Title: Mov10 (Putative helicase MOV-10), Mus musculus (entries 1 to 167 of 334)

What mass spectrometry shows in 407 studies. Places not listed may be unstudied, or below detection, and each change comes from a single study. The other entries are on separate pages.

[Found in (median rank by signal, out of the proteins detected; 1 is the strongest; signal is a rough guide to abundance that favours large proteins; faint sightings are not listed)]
MH22a cells; rank 220 of 6300 (1 study)
T-cell blasts; rank 240 of 4100 (1 study)
ML-1 cells; rank 420 of 7000 (1 study)
spermatogonia; rank 400 of 5900 (2 studies, 320 to 480)
induced regulatory T cells; rank 320 of 3800 (1 study)
cancer-associated fibroblasts; rank 510 of 5500 (1 study)
NSC-34 cells; rank 570 of 6300 (1 study)
gastruloids; rank 630 of 5000 (1 study)
lung adenocarcinoma cells; rank 660 of 5500 (1 study)
N9 microglia; rank 760 of 6300 (1 study)
cortical astrocytes; rank 780 of 6500 (1 study)
lacrimal gland; rank 380 of 1500 (1 study)
LLC cells; rank 740 of 5500 (1 study)
lung fibroblasts; rank 850 of 7100 (1 study)
lymph node T cells; rank 860 of 7000 (1 study)
Th17 cells; rank 750 of 4600 (2 studies, 540 to 970)
pluripotent stem cells; rank 940 of 7000 (1 study)
embryo head; rank 990 of 7400 (1 study)
fibroblasts; rank 970 of 6400 (2 studies, 770 to 1200)
embryonic stem cells; rank 890 of 5000 (25 studies, middle half 730 to 1200)
KP-1 cells; rank 790 of 3600 (1 study)
skin fibroblasts; rank 1000 of 5400 (1 study)
spermatocytes; rank 1200 of 7000 (1 study)
pericytes; rank 990 of 5000 (1 study)
gonadal white adipocytes; rank 1200 of 7600 (1 study)
bEnd.3 cells; rank 1000 of 5300 (2 studies)
fetal liver HSPCs; rank 880 of 3800 (1 study)
LM3 cells; rank 1100 of 5800 (1 study)
Hoxb8-derived neutrophils; rank 950 of 3900 (1 study)
colon epithelium (Mus musculus with Citrobacter rodentium); rank 1200 of 6300 (1 study)
CGR8 cells; rank 1200 of 6000 (1 study)
naive CD4+ T cells; rank 1000 of 4200 (2 studies, 940 to 1100)
cytotoxic T cells; rank 1300 of 6600 (5 studies, 1100 to 1500)
anterior presomitic mesoderm; rank 1400 of 7500 (1 study)
posterior presomitic mesoderm; rank 1500 of 7400 (1 study)
somites; rank 1500 of 7500 (1 study)
neural progenitor cells; rank 1200 of 4600 (2 studies, 1100 to 1200)
hepatocytes; rank 1400 of 6600 (3 studies, 810 to 2400)
blood progenitor cells; rank 1600 of 8300 (1 study)
colon epithelial cells; rank 1400 of 5800 (4 studies, 1200 to 3000)
hepatoma cells; rank 1700 of 8600 (1 study)
ovary; rank 1600 of 6900 (2 studies, 1400 to 1700)
osteoclasts; rank 1100 of 3400 (1 study)
naive CD8+ T cells; rank 1300 of 4700 (2 studies, 900 to 1700)
ileum; rank 1500 of 6100 (1 study)
BV-2 cells; rank 1500 of 6100 (4 studies, 1400 to 1600)
B16-F10 cells; rank 1700 of 7400 (1 study)
Th2 cells; rank 1700 of 7200 (2 studies, 1500 to 1900)
immortalized macrophages; rank 1400 of 4900 (1 study)
podocytes; rank 1500 of 5500 (2 studies, 920 to 2100)
bone marrow neutrophils; rank 1400 of 4200 (1 study)
iKras PDAC cells; rank 1600 of 5100 (1 study)
Ba/F3 cells; rank 1600 of 5300 (2 studies, 1400 to 1800)
small cell lung cancer cells; rank 1700 of 5700 (1 study)
Y1 cells; rank 1300 of 3400 (1 study)
gonadal adipose tissue; rank 1800 of 6400 (1 study)
activated CD4+ T cells; rank 1500 of 4600 (2 studies, 960 to 2100)
pancreatic epithelial cells; rank 1700 of 5400 (1 study)
immortalized bone marrow-derived macrophages; rank 1600 of 4800 (2 studies, 50 to 3100)
tail tendon; rank 1100 of 2300 (1 study)
MEF cells; rank 1600 of 5100 (1 study)
EpH4 cells; rank 1000 of 1800 (1 study)
liver; rank 1700 of 5200 (73 studies, middle half 1200 to 2300)
BMA3.1A7 cells; rank 1800 of 5500 (1 study)
KPK cells; rank 1500 of 3700 (1 study)
embryonic fibroblasts; rank 1700 of 5000 (23 studies, middle half 1300 to 2300)
NIH-3T3 cells; rank 1800 of 5000 (6 studies, 1400 to 3100)
large intestine; rank 2200 of 7300 (1 study)
intestine; rank 2000 of 6000 (4 studies, 720 to 2800)
mIMCD-3 cells; rank 1800 of 5100 (2 studies, 1300 to 2400)
cardiac outflow tract; rank 2100 of 6200 (1 study)
Pfa1 embryonic fibroblasts; rank 1100 of 1900 (1 study)
small intestine; rank 2000 of 6000 (2 studies, 1100 to 2900)
CD4+ T cells; rank 2200 of 7100 (7 studies, 1200 to 2700)
kidney medullary cells; rank 1800 of 4200 (1 study)
B16 cells; rank 2000 of 5600 (1 study)
pancreas; rank 2400 of 7400 (2 studies, 1300 to 3500)
MPC3 cells; rank 1400 of 2500 (1 study)
lung tumor; rank 2100 of 5500 (1 study)
adipose tissue; rank 2300 of 6500 (1 study)
jejunum; rank 2100 of 5400 (3 studies, 1300 to 2300)
lung neutrophils; rank 1800 of 4000 (2 studies, 1000 to 2600)
Neuro-2a cells; rank 2400 of 7200 (2 studies, 1400 to 3400)
testis; rank 2200 of 5900 (7 studies, 1100 to 3600)
CD8+ T cells; rank 2300 of 6600 (13 studies, middle half 1300 to 2600)
mammary tumor cells; rank 1500 of 2700 (1 study)
embryo; rank 2200 of 5700 (1 study)
3T3-L1 adipocytes; rank 1600 of 3000 (1 study)
kidney; rank 2200 of 5900 (15 studies, middle half 2000 to 3300)
pancreatic cancer organoids; rank 2100 of 5100 (1 study)
E0771 cells; rank 2300 of 6000 (1 study)
cultured microglia; rank 2500 of 7000 (1 study)
back skin; rank 1800 of 3600 (1 study)
Hepa 1-6 cells; rank 2600 of 7800 (1 study)
bone marrow-derived macrophages; rank 2400 of 6300 (6 studies, 1000 to 3000)
B cells; rank 2500 of 6800 (2 studies, 1700 to 3300)
proximal colon; rank 2400 of 5900 (1 study)
stomach; rank 2700 of 7700 (3 studies, 2600 to 4600)
glomeruli; rank 3100 of 9700 (1 study)
CLU177 cells; rank 2000 of 4100 (1 study)
visceral adipose tissue; rank 2900 of 8700 (1 study)
distal colon; rank 2400 of 6000 (1 study)
granulosa cells; rank 1800 of 3200 (1 study)
preosteoclasts; rank 2300 of 5600 (1 study)
subcutaneous adipose tissue; rank 3000 of 8700 (1 study)
Pfa1 cells; rank 2100 of 4100 (1 study)
forepaw; rank 1900 of 3500 (1 study)
soleus muscle; rank 2300 of 4800 (1 study)
T cells; rank 2600 of 6100 (3 studies, 1100 to 3200)
intestinal organoids; rank 2400 of 5300 (2 studies, 2400 to 2500)
tenocytes; rank 2600 of 6200 (1 study)
primary myoblasts; rank 2400 of 5000 (2 studies, 2300 to 2400)
C2C12 cells; rank 2600 of 6100 (2 studies, 2200 to 3100)
reprogrammed hepatocytes; rank 2100 of 3800 (1 study)
muscle stem cells; rank 2900 of 6900 (1 study)
calvarial osteoblasts; rank 2400 of 4800 (1 study)
spinal cord macrophages; rank 3200 of 8400 (1 study)
lung; rank 2800 of 6500 (12 studies, middle half 2000 to 3900)
natural killer cells; rank 2400 of 4600 (1 study)
spleen; rank 3000 of 7000 (10 studies, middle half 2500 to 4000)
GT1-7 cells; rank 2200 of 3700 (1 study)
pancreatic islets; rank 3100 of 7200 (4 studies, 2600 to 3700)
blastocyst; rank 2600 of 5100 (2 studies, 1200 to 3900)
Hoxb8 progenitor cells; rank 2500 of 4800 (1 study)
activated splenocytes; rank 2600 of 5000 (1 study)
thymus; rank 3300 of 7800 (3 studies, 2300 to 3300)
γδT17 cells; rank 2900 of 6100 (1 study)
J774A.1 cells; rank 2900 of 5900 (1 study)
colon (Mus musculus with Citrobacter rodentium); rank 2600 of 4700 (1 study)
colon; rank 3300 of 7500 (5 studies, 1100 to 5300)
bone marrow inflammatory monocytes; rank 3100 of 6700 (1 study)
subcutaneous white adipose tissue; rank 3200 of 7100 (2 studies, 1900 to 4600)
sciatic nerve; rank 3200 of 7100 (2 studies, 1800 to 4700)
IMG microglial cells; rank 3400 of 7700 (2 studies, 2800 to 4000)
circle of Willis; rank 2400 of 4000 (1 study)
forebrain; rank 3400 of 7600 (1 study)
spleen B cells; rank 3000 of 5900 (2 studies, 2900 to 3000)
heart; rank 3200 of 6500 (3 studies, 2600 to 3500)
AML12 cells; rank 3000 of 5800 (2 studies, 1900 to 4100)
pancreatic cancer cells; rank 3300 of 7100 (1 study)
RAW264.7 cells; rank 2900 of 5300 (3 studies, 2600 to 2900)
blood myeloid cells; rank 3100 of 6000 (1 study)
kidney tubules; rank 3100 of 6100 (2 studies, 2700 to 3600)
mesangial cells; rank 2400 of 3500 (1 study)
kidney glomerulus; rank 3800 of 8800 (1 study)
glomerulus; rank 3200 of 6100 (3 studies, 2400 to 3400)
bone marrow; rank 3600 of 7600 (2 studies, 2000 to 5200)
AML cells; rank 3200 of 5600 (1 study)
activated B cells; rank 3700 of 7800 (2 studies, 3500 to 3900)
liver sinusoidal endothelial cells; rank 3400 of 6500 (1 study)
small intestine epithelium; rank 3000 of 4900 (1 study)
glomerular endothelial cells; rank 2700 of 4000 (1 study)
round spermatids; rank 3700 of 7000 (1 study)
bone marrow pro/pre-B cells; rank 2800 of 4200 (1 study)
intestinal epithelial cells; rank 3700 of 7300 (1 study)
mammary xenograft tumor (Homo sapiens with Mus musculus); rank 4000 of 8100 (1 study)
head; rank 3400 of 5800 (1 study)
microglia; rank 3900 of 7400 (3 studies, 1200 to 6800)
brain endothelial cells; rank 3900 of 7200 (1 study)
macrophages; rank 3500 of 5500 (2 studies, 3400 to 3500)
spinal cord neural stem cells; rank 3500 of 5400 (1 study)
Paneth cells (Mus musculus with Salmonella enterica); rank 3200 of 4600 (1 study)
spinal cord stem cell cultures; rank 4100 of 7700 (1 study)
MIN6 cells; rank 4300 of 8300 (1 study)
MutuDC cells; rank 3900 of 6400 (1 study)
dorsal root ganglion; rank 4600 of 8800 (2 studies, 4500 to 4700)
epididymal white adipose tissue; rank 4000 of 6700 (2 studies, 4000 to 4100)